## Gallus gallus PPIC (PPIase cyclophilin-type domain-containing protein)

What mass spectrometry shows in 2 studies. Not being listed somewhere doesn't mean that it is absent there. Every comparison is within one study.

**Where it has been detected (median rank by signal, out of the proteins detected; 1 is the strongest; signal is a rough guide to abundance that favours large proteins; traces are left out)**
- chondrogenic micromass culture [#2000 of 5900 (1 study)]

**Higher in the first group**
- day 15 vs day 1 of chondrogenic culture, in chondrogenic micromass cultures from chicken embryonic limb bud chondroprogenitor cells: 5.8-fold (n=3)
- day 6 vs day 1 of chondrogenic culture, in chondrogenic micromass cultures from chicken embryonic limb bud chondroprogenitor cells: 3.8-fold (n=3)

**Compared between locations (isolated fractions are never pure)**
- migrasomes (collagen) vs cell body, in Gallus gallus embryo cells: 3.5-fold higher (n=3)
- migrasomes (trypsin) vs cell body, in Gallus gallus embryo cells: 2.9-fold higher (n=2)